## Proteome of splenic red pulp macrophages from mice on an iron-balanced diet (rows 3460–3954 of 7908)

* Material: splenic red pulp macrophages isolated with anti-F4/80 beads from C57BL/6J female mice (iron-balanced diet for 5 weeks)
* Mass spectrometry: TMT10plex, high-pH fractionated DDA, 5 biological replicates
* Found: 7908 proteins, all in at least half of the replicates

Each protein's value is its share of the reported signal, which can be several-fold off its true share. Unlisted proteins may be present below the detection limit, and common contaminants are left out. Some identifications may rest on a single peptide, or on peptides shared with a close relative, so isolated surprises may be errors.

rank,gene,protein,amount (ppm)
3460,Kat6a,Histone acetyltransferase,61
3461,Ikbkg,NF-kappa-B essential modulator,61
3462,Psmd7,26S proteasome non-ATPase regulatory subunit 7,61
3463,Hgsnat,Heparan-alpha-glucosaminide N-acetyltransferase,61
3464,Ciapin1,Anamorsin,61
3465,Acad10,Acyl-CoA dehydrogenase family member 10,61
3466,Mpc2,Mitochondrial pyruvate carrier 2,61
3467,Gyg1,Glycogenin-1,61
3468,Mbnl1,Muscleblind-like protein 1,61
3469,Atp5d,"ATP synthase subunit delta, mitochondrial",61
3470,Iba57,"Iron-sulfur cluster assembly factor IBA57, mitochondrial",61
3471,Papd5,Non-canonical poly(A) RNA polymerase PAPD5,61
3472,Kmt2b,Histone-lysine N-methyltransferase 2B,61
3473,Ikbke,Inhibitor of nuclear factor kappa-B kinase subunit epsilon,61
3474,Actr8,Actin-related protein 8,61
3475,Lonp2,"Lon protease homolog 2, peroxisomal",60
3476,Triobp,TRIO and F-actin-binding protein,60
3477,Lypla1,Acyl-protein thioesterase 1,60
3478,Abcb8,Mitochondrial potassium channel ATP-binding subunit,60
3479,Gpaa1,Glycosylphosphatidylinositol anchor attachment 1 protein,60
3480,Kif15,Kinesin-like protein KIF15,60
3481,Abca9,ATP-binding cassette sub-family A member 9,60
3482,Atxn2,Ataxin-2,60
3483,Mettl2,tRNA N(3)-cytidine methyltransferase METTL2,60
3484,Ap3b2,AP-3 complex subunit beta-2,60
3485,Napsa,Napsin-A,60
3486,Polr1c,DNA-directed RNA polymerases I and III subunit RPAC1,60
3487,Ap4e1,AP-4 complex subunit epsilon-1,60
3488,Iqsec1,IQ motif and SEC7 domain-containing protein 1,60
3489,Idua,Alpha-L-iduronidase,60
3490,Dym,Dymeclin,60
3491,Znf22,Zinc finger protein 22,60
3492,Timm21,Mitochondrial import inner membrane translocase subunit Tim21,60
3493,Grpel1,"GrpE protein homolog 1, mitochondrial",60
3494,Nktr,NK-tumor recognition protein,60
3495,Sumo2,Small ubiquitin-related modifier 2,60
3496,Wwp2,E3 ubiquitin-protein ligase,60
3497,Ppp4r1,Serine/threonine-protein phosphatase 4 regulatory subunit 1,60
3498,Ubp1,Upstream-binding protein 1,60
3499,Xrcc1,DNA repair protein XRCC1,60
3500,Inpp5k,Inositol polyphosphate 5-phosphatase K,60
3501,Elp4,Elongator complex protein 4,59
3502,Parvb,Beta-parvin,59
3503,Gopc,Golgi-associated PDZ and coiled-coil motif-containing protein,59
3504,Pnn,Pinin,59
3505,Tgfbrap1,Transforming growth factor-beta receptor-associated protein 1,59
3506,Prorsd1,Prolyl-tRNA synthetase associated domain-containing protein 1,59
3507,Usp34,Ubiquitin carboxyl-terminal hydrolase 34,59
3508,Polr2e,"DNA-directed RNA polymerases I, II, and III subunit RPABC1",59
3509,Cwc25,Pre-mRNA-splicing factor CWC25 homolog,59
3510,Gatd1,Glutamine amidotransferase-like class 1 domain-containing protein 1,59
3511,Commd4,COMM domain-containing protein 4,59
3512,Nfkbib,NF-kappa-B inhibitor beta,59
3513,Alg1,Chitobiosyldiphosphodolichol beta-mannosyltransferase,59
3514,Klc1,Kinesin light chain 1,59
3515,Hsd17b8,Estradiol 17-beta-dehydrogenase 8,59
3516,Bmp2k,BMP-2-inducible protein kinase,59
3517,Pigk,GPI-anchor transamidase,59
3518,Stam,Signal transducing adapter molecule 1,59
3519,Mtch1,Mitochondrial carrier homolog 1,59
3520,Trim12c,Protein Trim12c,59
3521,Ddx24,ATP-dependent RNA helicase DDX24,59
3522,Dtnbp1,Dysbindin,59
3523,Dnajc5,DnaJ homolog subfamily C member 5,59
3524,Rbm38,RNA-binding protein 38,59
3525,Pld1,Phospholipase D1,59
3526,Aldh1a1,Aldehyde dehydrogenase 1A1,59
3527,Cdk2,Cyclin-dependent kinase 2,59
3528,Cryzl2,Quinone oxidoreductase-like protein 2,59
3529,Hpgds,Hematopoietic prostaglandin D synthase,59
3530,Ttc1,Tetratricopeptide repeat protein 1,59
3531,Sdad1,Protein SDA1 homolog,59
3532,Ube3c,Ubiquitin-protein ligase E3C,59
3533,Dnaja3,"DnaJ homolog subfamily A member 3, mitochondrial",59
3534,Dennd10,DENN domain-containing protein 10,59
3535,Lin9,Protein lin-9 homolog,59
3536,Nod1,Caspase recruitment domain 4,59
3537,Pigs,GPI transamidase component PIG-S,59
3538,Ppp3cb,Serine/threonine-protein phosphatase,58
3539,Ndufaf7,"Protein arginine methyltransferase NDUFAF7, mitochondrial",58
3540,Med23,Mediator of RNA polymerase II transcription subunit 23,58
3541,Pigt,GPI-anchor transamidase component PIGT,58
3542,Ndufb10,NADH dehydrogenase [ubiquinone] 1 beta subcomplex subunit 10,58
3543,Srpk1,SRSF protein kinase 1,58
3544,Axl,Tyrosine-protein kinase receptor UFO,58
3545,Cd2,T-cell surface antigen CD2,58
3546,Rnf25,E3 ubiquitin-protein ligase RNF25,58
3547,Lrrc57,Leucine-rich repeat-containing protein 57,58
3548,Ipo11,Importin-11,58
3549,Nvl,Nuclear valosin-containing protein-like,58
3550,Rbm5,RNA-binding protein 5,58
3551,Ap3m1,AP-3 complex subunit mu-1,58
3552,Arih2,"Ariadne homolog 2 (Drosophila), isoform CRA_a",58
3553,Pwp2,Periodic tryptophan protein 2 homolog,58
3554,Numb,Protein numb homolog,58
3555,Dse,Dermatan-sulfate epimerase,58
3556,Eif2b1,"Eukaryotic translation initiation factor 2B, subunit 1 (Alpha)",58
3557,Bysl,Bystin,58
3558,Ipo8,Importin-8,58
3559,H2-M3,"Histocompatibility 2, M region locus 3",58
3560,Slco2b1,Solute carrier organic anion transporter family member,58
3561,Abraxas1,BRCA1-A complex subunit Abraxas 1,58
3562,2310022A10Rik,Protein 2310022A10Rik,58
3563,Emc2,ER membrane protein complex subunit 2,58
3564,Rnaseh2a,Ribonuclease H2 subunit A,58
3565,Grk3,G protein-coupled receptor kinase 3,58
3566,Ppp1cc,Serine/threonine-protein phosphatase PP1-gamma catalytic subunit,58
3567,Rflnb,Refilin-B,58
3568,Atp9b,Phospholipid-transporting ATPase,58
3569,Cog8,Conserved oligomeric Golgi complex subunit 8,58
3570,Ric8a,Chaperone Ric-8A,58
3571,Ndufaf2,NADH dehydrogenase [ubiquinone] 1 alpha subcomplex assembly factor 2,58
3572,Slc33a1,Acetyl-coenzyme A transporter 1,58
3573,Polr2h,"DNA-directed RNA polymerases I, II, and III subunit RPABC3",58
3574,Golga7,Golgin subfamily A member 7,58
3575,Kcnk6,Potassium channel subfamily K member 6,58
3576,Ubr3,E3 ubiquitin-protein ligase UBR3,58
3577,Fto,Alpha-ketoglutarate-dependent dioxygenase FTO,58
3578,Tmed5,Transmembrane emp24 domain-containing protein 5,58
3579,Ivns1abp,Influenza virus NS1A-binding protein homolog,57
3580,Tomm40,Mitochondrial import receptor subunit TOM40 homolog,57
3581,Atp6v1f,V-type proton ATPase subunit F,57
3582,Npc2,NPC intracellular cholesterol transporter 2,57
3583,Akr1c13,Aldo-keto reductase family 1 member C13,57
3584,Prkrip1,PRKR-interacting protein 1,57
3585,Snf8,Vacuolar-sorting protein SNF8,57
3586,Tial1,Nucleolysin TIAR,57
3587,Gne,Bifunctional UDP-N-acetylglucosamine 2-epimerase/N-acetylmannosamine kinase,57
3588,Nras,GTPase NRas,57
3589,Parl,"Presenilin-associated rhomboid-like protein, mitochondrial",57
3590,Dtd2,D-aminoacyl-tRNA deacylase 2,57
3591,Kpna3,Importin subunit alpha-4,57
3592,Spryd4,SPRY domain-containing protein 4,57
3593,Trappc14,Trafficking protein particle complex subunit 14,57
3594,Serpinh1,Serpin H1,57
3595,Tom1,Target of Myb1 membrane trafficking protein,57
3596,Acyp2,Acylphosphatase-2,57
3597,Arid2,AT-rich interactive domain-containing protein 2,57
3598,Syvn1,E3 ubiquitin-protein ligase synoviolin,57
3599,Zfp148,G-rich box-binding protein Berf-1,57
3600,Lnpk,Endoplasmic reticulum junction formation protein lunapark,57
3601,Qtrt2,Queuine tRNA-ribosyltransferase accessory subunit 2,57
3602,Sgsh,Heparan N-sulfatase,57
3603,Pla2g15,Lysosomal phospholipase A and acyltransferase,57
3604,Eif2b5,Translation initiation factor eIF2B subunit epsilon,57
3605,Pip5k1c,Phosphatidylinositol 4-phosphate 5-kinase type-1 gamma,57
3606,Decr2,"2-4-dienoyl-Coenzyme A reductase 2, peroxisomal",57
3607,Arb2a,Cotranscriptional regulator ARB2A,57
3608,Acbd5,Acyl-CoA-binding domain-containing protein 5,57
3609,Ltn1,E3 ubiquitin-protein ligase listerin,57
3610,Sept10,Septin-10,57
3611,Faim,Fas apoptotic inhibitory molecule 1,57
3612,Ndufa2,NADH dehydrogenase [ubiquinone] 1 alpha subcomplex subunit 2,56
3613,Snrpb,Small nuclear ribonucleoprotein-associated protein B,56
3614,Cnot8,CCR4-NOT transcription complex subunit 8,56
3615,Scpep1,Retinoid-inducible serine carboxypeptidase,56
3616,Cyp4v3,Cytochrome P450 4V2,56
3617,Tbc1d8,TBC1 domain family member 8,56
3618,Itk,Tyrosine-protein kinase ITK/TSK,56
3619,Clpp,"ATP-dependent Clp protease proteolytic subunit, mitochondrial",56
3620,Kpna6,Importin subunit alpha-7,56
3621,Tnpo1,Transportin-1,56
3622,Gpr155,Lysosomal cholesterol signaling protein,56
3623,Mettl16,Methyltransferase-like protein,56
3624,Pklr,Pyruvate kinase,56
3625,Tcn2,Transcobalamin-2,56
3626,C1qb,Complement C1q subcomponent subunit B,56
3627,Trim47,E3 ubiquitin-protein ligase TRIM47,56
3628,Cd47,Leukocyte surface antigen CD47,56
3629,Fuca1,Tissue alpha-L-fucosidase,56
3630,Trmt2a,tRNA (uracil-5-)-methyltransferase homolog A,56
3631,Siglec1,"Sialic acid binding Ig-like lectin 1, sialoadhesin, isoform CRA_b",56
3632,Rpusd2,Pseudouridylate synthase RPUSD2,56
3633,Matk,Tyrosine-protein kinase,56
3634,Ceacam1,Cell adhesion molecule CEACAM1,56
3635,Rnf113a2,Protein Rnf113a2,56
3636,Cisd2,CDGSH iron-sulfur domain-containing protein 2,56
3637,Prtn3,Myeloblastin,56
3638,Tmcc1,Transmembrane and coiled-coil domains protein 1,56
3639,Riok3,Serine/threonine-protein kinase RIO3,56
3640,Snx8,Sorting nexin-8,56
3641,Vps13b,Intermembrane lipid transfer protein VPS13B,56
3642,Igbp1,Immunoglobulin-binding protein 1,56
3643,Polr2g,DNA-directed RNA polymerase II subunit RPB7,55
3644,Rab11fip1,Rab11 family-interacting protein 1,55
3645,Cyb5r4,Cytochrome b5 reductase 4,55
3646,Zmym4,Zinc finger MYM-type protein 4,55
3647,Rabif,Guanine nucleotide exchange factor MSS4,55
3648,Pip4p2,"Type 2 phosphatidylinositol 4,5-bisphosphate 4-phosphatase",55
3649,Trappc4,"Trafficking protein particle complex 4, isoform CRA_a",55
3650,Kyat1,Kynurenine--oxoglutarate transaminase 1,55
3651,Stk11ip,Serine/threonine-protein kinase 11-interacting protein,55
3652,Lactb2,Endoribonuclease LACTB2,55
3653,Chmp3,Charged multivesicular body protein 3,55
3654,Plscr1,Phospholipid scramblase 1,55
3655,Lztfl1,Leucine zipper transcription factor-like protein 1,55
3656,Gsk3b,Glycogen synthase kinase-3 beta,55
3657,Abca1,Phospholipid-transporting ATPase ABCA1,55
3658,Focad,Focadhesin,55
3659,Zbtb7a,Zinc finger and BTB domain-containing protein 7A,55
3660,Brk1,Protein BRICK1,55
3661,Dhodh,"Dihydroorotate dehydrogenase (quinone), mitochondrial",55
3662,Atp13a2,Polyamine-transporting ATPase 13A2,55
3663,Gmppb,Mannose-1-phosphate guanylyltransferase catalytic subunit beta,55
3664,Rb1cc1,RB1-inducible coiled-coil protein 1,55
3665,Slc35c1,GDP-fucose transporter 1,55
3666,H1-1,Histone H1.1,55
3667,Nudt9,"ADP-ribose pyrophosphatase, mitochondrial",55
3668,Ccpg1,"Cell cycle progression 1, isoform CRA_d",55
3669,Trmt1,tRNA (guanine(26)-N(2))-dimethyltransferase,55
3670,Tmem65,Transmembrane protein 65,55
3671,Mical3,[F-actin]-monooxygenase MICAL3,55
3672,Hacl1,2-hydroxyacyl-CoA lyase 1,55
3673,Esf1,ESF1 homolog,55
3674,Cd82,CD82 antigen,55
3675,Fam210a,Protein FAM210A,55
3676,Il1rap,Interleukin-1 receptor accessory protein,55
3677,Smad2,Mothers against decapentaplegic homolog 2,55
3678,Ubfd1,Ubiquitin domain-containing protein UBFD1,55
3679,Fam107b,Protein FAM107B,54
3680,Vezf1,Protein Vezf1,54
3681,Trpm2,Transient receptor potential cation channel subfamily M member 2,54
3682,Kif23,Kinesin-like protein KIF23,54
3683,Cep152,Centrosomal protein of 152 kDa,54
3684,Tns3,Tensin-3,54
3685,Slc38a10,Putative sodium-coupled neutral amino acid transporter 10,54
3686,L3mbtl3,Lethal(3)malignant brain tumor-like protein 3,54
3687,Nsun6,tRNA (cytosine(72)-C(5))-methyltransferase NSUN6,54
3688,Mrpl24,Large ribosomal subunit protein uL24m,54
3689,Hmgcs2,"Hydroxymethylglutaryl-CoA synthase, mitochondrial",54
3690,Cpped1,Serine/threonine-protein phosphatase CPPED1,54
3691,Pald1,Paladin,54
3692,Ppm1m,Protein phosphatase 1M,54
3693,Mrps5,Small ribosomal subunit protein uS5m,54
3694,Mocos,Molybdenum cofactor sulfurase,54
3695,Atp5me,"ATP synthase F(0) complex subunit e, mitochondrial",54
3696,Als2,Alsin,54
3697,Ece1,Endothelin-converting enzyme 1,54
3698,Kif16b,Kinesin-like protein KIF16B,54
3699,Tars3,"Threonine--tRNA ligase 2, cytoplasmic",54
3700,Ccs,Copper chaperone for superoxide dismutase,54
3701,Akap10,"A-kinase anchor protein 10, mitochondrial",54
3702,Serpinb8,Serpin B8,54
3703,Mtmr2,"Phosphatidylinositol-3,5-bisphosphate 3-phosphatase MTMR2",54
3704,Adgre4,Adhesion G protein-coupled receptor E4,54
3705,Nab2,NGFI-A-binding protein 2,54
3706,Pank2,"Pantothenate kinase 2, mitochondrial",54
3707,Sirpa,Tyrosine-protein phosphatase non-receptor type substrate 1,54
3708,Ppp1ca,Serine/threonine-protein phosphatase PP1-alpha catalytic subunit,54
3709,Xpo6,Exportin-6,54
3710,Msi2,RNA-binding protein Musashi homolog 2,54
3711,Srcap,Protein Srcap,54
3712,Igsf6,Immunoglobulin superfamily member 6,54
3713,Guk1,Guanylate kinase,53
3714,Acot11,Acyl-coenzyme A thioesterase 11,53
3715,Fars2,"Phenylalanine--tRNA ligase, mitochondrial",53
3716,Hps5,Hermansky-Pudlak syndrome 5 protein homolog,53
3717,Ptpra,Receptor-type tyrosine-protein phosphatase alpha,53
3718,Irgm2,Immunity-related GTPase family M protein 2,53
3719,Faah,Fatty-acid amide hydrolase 1,53
3720,Cds2,Phosphatidate cytidylyltransferase 2,53
3721,Mrps27,Small ribosomal subunit protein mS27,53
3722,Limk2,LIM domain kinase 2,53
3723,Ccdc22,Coiled-coil domain-containing protein 22,53
3724,Igkv12-98,Protein Igkv12-98,53
3725,9930111J21Rik1,Protein 9930111J21Rik1,53
3726,Myo10,Unconventional myosin-X,53
3727,Pter,N-acetyltaurine hydrolase,53
3728,Serpina3k,"Serine (or cysteine) peptidase inhibitor, clade A, member 3K",53
3729,Eef1akmt1,Protein-lysine N-methyltransferase N6amt2,53
3730,Rap1a,Ras-related protein Rap-1A,53
3731,Pex11b,Peroxisomal membrane protein 11B,53
3732,Dcun1d1,DCN1-like protein,53
3733,Src,Proto-oncogene tyrosine-protein kinase Src,53
3734,Lsm14a,Protein LSM14 homolog A,53
3735,Mtmr3,Myotubularin-related protein 3,53
3736,Ndst1,Bifunctional heparan sulfate N-deacetylase/N-sulfotransferase 1,53
3737,Map3k2,Mitogen activated protein kinase kinase kinase 2,53
3738,Eipr1,EARP and GARP complex-interacting protein 1,53
3739,Dhx35,Protein Dhx35,53
3740,Mrps25,Small ribosomal subunit protein mS25,53
3741,Wls,Protein wntless homolog,53
3742,Q8WUR0,Protein C19orf12 homolog,53
3743,Atad2,ATPase family AAA domain-containing protein 2,52
3744,Emilin1,EMILIN-1,52
3745,Crocc,Rootletin,52
3746,Cdk9,Cyclin-dependent kinase 9,52
3747,Dnajc16,DnaJ homolog subfamily C member 16,52
3748,Kidins220,Protein Kidins220,52
3749,Kpna2,Importin subunit alpha-1,52
3750,Galnt3,Polypeptide N-acetylgalactosaminyltransferase 3,52
3751,Yars2,"Tyrosine--tRNA ligase, mitochondrial",52
3752,Zc3h18,"RIKEN cDNA 5830416A07, isoform CRA_c",52
3753,Rgs19,Regulator of G-protein-signaling 19,52
3754,Shkbp1,SH3KBP1-binding protein 1,52
3755,Aga,Aspartylglucosaminidase,52
3756,Gp1ba,"Glycoprotein 1b, alpha polypeptide",52
3757,Tmem33,Transmembrane protein 33,52
3758,Ferry3,FERRY endosomal RAB5 effector complex subunit 3,52
3759,C1qc,Complement C1q subcomponent subunit C,52
3760,Shc1,SHC-transforming protein 1,52
3761,Agpat4,1-acyl-sn-glycerol-3-phosphate acyltransferase delta,52
3762,Alg2,"Alpha-1,3/1,6-mannosyltransferase ALG2",52
3763,Mrto4,Mrto4 protein,52
3764,Tlr13,Toll-like receptor 13,52
3765,Camkk2,Calcium/calmodulin-dependent protein kinase kinase 2,52
3766,Txndc12,Thioredoxin domain-containing protein 12,52
3767,Psmd10,26S proteasome non-ATPase regulatory subunit 10,52
3768,Wars2,"Tryptophan--tRNA ligase, mitochondrial",52
3769,Trafd1,TRAF-type zinc finger domain-containing protein 1,52
3770,Kif5a,Kinesin heavy chain isoform 5A,52
3771,Klc4,Kinesin light chain 4,52
3772,Ccdc90b,"Coiled-coil domain-containing protein 90B, mitochondrial",52
3773,Serpina1a,Alpha-1-antitrypsin 1-1,52
3774,Ndufb3,NADH dehydrogenase [ubiquinone] 1 beta subcomplex subunit 3,52
3775,Cd5l,CD5 antigen-like,52
3776,Antxr2,Anthrax toxin receptor 2,52
3777,Agap3,"Arf-GAP with GTPase, ANK repeat and PH domain-containing protein 3",52
3778,Ttf2,Transcription termination factor 2,52
3779,Eya3,Protein phosphatase EYA3,52
3780,Nfyc,Nuclear transcription factor Y subunit gamma,52
3781,Ighg1,Ig gamma-1 chain C region secreted form,52
3782,Slc16a3,Monocarboxylate transporter 4,51
3783,Man1a2,"Mannosyl-oligosaccharide 1,2-alpha-mannosidase IB",51
3784,Rdh14,Retinol dehydrogenase 14,51
3785,Tns1,Protein Tns1,51
3786,Polr3a,DNA-directed RNA polymerase subunit,51
3787,Etnk1,Ethanolamine kinase 1,51
3788,Tep1,Telomerase protein component 1,51
3789,Gramd2b,GRAM domain-containing protein 2B,51
3790,Ddrgk1,DDRGK domain-containing protein 1,51
3791,Mettl13,eEF1A lysine and N-terminal methyltransferase,51
3792,Mon1b,Vacuolar fusion protein MON1 homolog B,51
3793,Gdpd2,Glycerophosphoinositol inositolphosphodiesterase GDPD2,51
3794,Phf6,PHD finger protein 6,51
3795,Limd1,LIM domain-containing protein 1,51
3796,Fkbp2,Peptidyl-prolyl cis-trans isomerase FKBP2,51
3797,Mdc1,Mediator of DNA damage checkpoint protein 1,51
3798,Kmt2c,Histone-lysine N-methyltransferase 2C,51
3799,Sh3bp2,SH3 domain-binding protein 2,51
3800,Cpsf4,Cleavage and polyadenylation specific factor 4 isoform 1,51
3801,Cnot2,CCR4-NOT transcription complex subunit 2,51
3802,Wipi2,WD repeat domain phosphoinositide-interacting protein 2,51
3803,Baz2a,Bromodomain adjacent to zinc finger domain protein 2A,51
3804,Ncoa3,Nuclear receptor coactivator 3,51
3805,Dcun1d5,DCN1-like protein 5,51
3806,Sipa1l1,Signal-induced proliferation-associated 1-like protein 1,51
3807,Ptpre,Receptor-type tyrosine-protein phosphatase epsilon,51
3808,Tia1,"Cytotoxic granule-associated RNA binding protein 1, isoform CRA_f",51
3809,Paqr9,Membrane progesterone receptor epsilon,51
3810,Arf5,ADP-ribosylation factor 5,50
3811,Idi1,Isopentenyl-diphosphate Delta-isomerase 1,50
3812,Them6,Protein THEM6,50
3813,Nck2,Cytoplasmic protein NCK2,50
3814,Emc3,ER membrane protein complex subunit 3,50
3815,Chmp1b1,Charged multivesicular body protein 1B1,50
3816,Sin3b,Paired amphipathic helix protein Sin3b,50
3817,Scrn3,Secernin-3,50
3818,Bnip1,Vesicle transport protein SEC20,50
3819,Tyw5,tRNA wybutosine-synthesizing protein 5,50
3820,Ndufs5,NADH dehydrogenase [ubiquinone] iron-sulfur protein 5,50
3821,Il1f9,"Interleukin 1 family, member 9",50
3822,Fcn2,Ficolin-2,50
3823,Septin6,Septin-6,50
3824,Surf4,"Surfeit gene 4, isoform CRA_a",50
3825,Cbx1,Chromobox protein homolog 1,50
3826,Utp14a,U3 small nucleolar RNA-associated protein 14 homolog A,50
3827,Ehmt1,Histone-lysine N-methyltransferase EHMT1,50
3828,Dhx34,Probable ATP-dependent RNA helicase DHX34,50
3829,Myef2,Myelin expression factor 2,50
3830,Copz1,Coatomer subunit zeta-1,50
3831,Mecp2,Methyl-CpG-binding protein 2,50
3832,Rtf2,Replication termination factor 2,50
3833,Nhlrc3,NHL repeat-containing protein 3,50
3834,Hmgcs1,"Hydroxymethylglutaryl-CoA synthase, cytoplasmic",50
3835,Chek2,Serine/threonine-protein kinase Chk2,50
3836,Rpl38,60S ribosomal protein L38,50
3837,Eif4e,Eukaryotic translation initiation factor 4E,50
3838,Abca7,ATP-binding cassette sub-family A member 7,50
3839,Rrp8,Ribosomal RNA-processing protein 8,50
3840,Lzic,Protein LZIC,50
3841,Slc25a15,Mitochondrial ornithine transporter 1,50
3842,5031439G07Rik,Protein 5031439G07Rik,50
3843,Carnmt1,Carnosine N-methyltransferase,50
3844,Unc119,Protein unc-119 homolog A,50
3845,Samsn1,SAM domain-containing protein SAMSN-1,50
3846,Kif3a,Kinesin-like protein,50
3847,Ing1,Inhibitor of growth protein 1,50
3848,Rcor2,REST corepressor 2,50
3849,Cox6b1,Cytochrome c oxidase subunit 6B1,49
3850,Exosc3,Exosome complex component RRP40,49
3851,Bcas2,Pre-mRNA-splicing factor SPF27,49
3852,Gna12,Guanine nucleotide-binding protein subunit alpha-12,49
3853,Ppp1cb,Serine/threonine-protein phosphatase PP1-beta catalytic subunit,49
3854,Uhrf2,E3 ubiquitin-protein ligase UHRF2,49
3855,Prdm2,Protein Prdm2,49
3856,Anapc7,Anaphase-promoting complex subunit 7,49
3857,Serinc3,Serine incorporator 3,49
3858,Raf1,RAF proto-oncogene serine/threonine-protein kinase,49
3859,Fam177a1,Protein FAM177A1,49
3860,Zyg11b,Protein zyg-11 homolog B,49
3861,Srd5a3,Polyprenal reductase,49
3862,Cog2,Conserved oligomeric Golgi complex subunit 2,49
3863,Dcaf5,DDB1- and CUL4-associated factor 5,49
3864,Ddhd1,Phospholipase DDHD1,49
3865,Dennd2d,DENN domain-containing protein 2D,49
3866,Slc16a10,Monocarboxylate transporter 10,49
3867,Atpif1,"ATPase inhibitor, mitochondrial",49
3868,Btf3l4,Transcription factor BTF3,49
3869,Nme7,Nucleoside diphosphate kinase homolog 7,49
3870,Rbm12b2,RNA-binding protein 12B-B,49
3871,Erlec1,Endoplasmic reticulum lectin 1,49
3872,Commd6,COMM domain containing 6,49
3873,Fam3c,"DNA segment, Chr 6, Wayne State University 176, expressed, isoform CRA_a",49
3874,Csnk1d,Casein kinase I isoform delta,49
3875,Atp6v0c,V-type proton ATPase proteolipid subunit,49
3876,Acer3,Alkaline ceramidase 3,49
3877,Gucy1b1,Guanylate cyclase soluble subunit beta-1,49
3878,Ccnh,Cyclin-H,49
3879,Lman2l,"Lectin, mannose-binding 2-like, isoform CRA_b",49
3880,Ccm2,Cerebral cavernous malformations protein 2 homolog,49
3881,Ibtk,Inhibitor of Bruton tyrosine kinase,49
3882,Bcl11b,B-cell lymphoma/leukemia 11B,49
3883,Kri1,Protein KRI1 homolog,49
3884,Ythdf1,"YTH domain family 1, isoform CRA_a",49
3885,Naa10,N-alpha-acetyltransferase 10,49
3886,Mob4,MOB-like protein phocein,49
3887,Emd,Emerin,49
3888,Clcn7,H(+)/Cl(-) exchange transporter 7,49
3889,Ssh3,Protein phosphatase Slingshot homolog 3,49
3890,P2rx1,P2X purinoceptor 1,49
3891,Sgk3,Serine/threonine-protein kinase Sgk3,49
3892,Adissp,Protein 1700037H04Rik,49
3893,Gtf3c5,General transcription factor 3C polypeptide 5,49
3894,Tmem38b,Trimeric intracellular cation channel type B,49
3895,Rsrc2,Arginine/serine-rich coiled-coil protein 2,49
3896,Slc28a2,Sodium/nucleoside cotransporter 2,49
3897,Mrpl9,"39S ribosomal protein L9, mitochondrial",48
3898,Ctbp2,C-terminal-binding protein 2,48
3899,Uqcrq,Cytochrome b-c1 complex subunit 8,48
3900,Lemd3,Inner nuclear membrane protein Man1,48
3901,Ppfia1,Ppfia1 protein,48
3902,Arl14ep,ARL14 effector protein,48
3903,Stx6,Syntaxin-6,48
3904,Fpr1,fMet-Leu-Phe receptor,48
3905,Ints4,Integrator complex subunit 4,48
3906,Nfkbie,NF-kappa-B inhibitor epsilon,48
3907,Tubgcp3,Gamma-tubulin complex component 3,48
3908,Glipr1,GLI pathogenesis-related 1 (Glioma),48
3909,Txndc9,Thioredoxin domain-containing protein 9,48
3910,Tradd,TNFRSF1A-associated via death domain,48
3911,Znf654,Zinc finger protein 654,48
3912,Brcc3,Lys-63-specific deubiquitinase BRCC36,48
3913,Rab39,"RAB39, member RAS oncogene family",48
3914,Ank2,Ankyrin-2,48
3915,Zfp180,Protein Zfp180,48
3916,Snrpf,Small nuclear ribonucleoprotein F,48
3917,Prkd3,Serine/threonine-protein kinase,48
3918,Grap,GRB2-related adapter protein,48
3919,Tecpr2,Protein Tecpr2,48
3920,Rapgef1,Protein Rapgef1,48
3921,Cops7a,COP9 signalosome complex subunit 7a,48
3922,Ccdc134,Coiled-coil domain-containing protein 134,48
3923,Stk39,STE20/SPS1-related proline-alanine-rich protein kinase,48
3924,Slu7,Pre-mRNA-splicing factor SLU7,48
3925,Nr2c2ap,Nuclear receptor 2C2-associated protein,48
3926,Zdhhc6,Palmitoyltransferase ZDHHC6,48
3927,Pdcl,Phosducin-like protein,48
3928,Sh3bgrl2,SH3 domain-binding glutamic acid-rich-like protein,48
3929,Trim32,E3 ubiquitin-protein ligase TRIM32,48
3930,Thumpd2,U6 snRNA (guanine-N(2))-methyltransferase THUMPD2,48
3931,Pin1,Peptidyl-prolyl cis-trans isomerase NIMA-interacting 1,47
3932,Bcr,Breakpoint cluster region protein,47
3933,Itgb4,Integrin beta-4,47
3934,Cmip,C-Maf-inducing protein,47
3935,Nhp2,H/ACA ribonucleoprotein complex subunit 2,47
3936,Ube2e1,Ubiquitin-conjugating enzyme E2 E1,47
3937,Nkiras2,NF-kappa-B inhibitor-interacting Ras-like protein 2,47
3938,Sf1,Splicing factor 1,47
3939,Fra10ac1,Protein FRA10AC1 homolog,47
3940,Tk2,"Thymidine kinase 2, mitochondrial",47
3941,Haus3,HAUS augmin-like complex subunit 3,47
3942,Zeb2,Zinc finger E-box-binding homeobox 2,47
3943,Tox4,TOX high mobility group box family member 4,47
3944,Adck1,AarF domain-containing protein kinase 1,47
3945,Dock3,Dedicator of cytokinesis protein 3,47
3946,Pum1,Pumilio homolog 1,47
3947,Pdlim7,PDZ and LIM domain protein 7,47
3948,Ifi35,Interferon-induced 35 kDa protein homolog,47
3949,Ssr1,Translocon-associated protein subunit alpha,47
3950,Aifm2,Ferroptosis suppressor protein 1,47
3951,Hlcs,Biotin--protein ligase,47
3952,Slc9a9,Sodium/hydrogen exchanger 9,47
3953,Pnpla7,Patatin-like phospholipase domain-containing protein 7,47
3954,Epb42,Protein 4.2,47